Drosophila melanogaster DS01368.1 – RE25285p

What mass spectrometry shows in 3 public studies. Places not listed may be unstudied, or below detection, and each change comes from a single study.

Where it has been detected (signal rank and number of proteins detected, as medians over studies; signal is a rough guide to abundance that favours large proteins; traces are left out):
prepupa: no. 2900 of 6900 (1 study)
head: no. 3000 of 5800 (2 studies)
larva: no. 3100 of 5000 (1 study)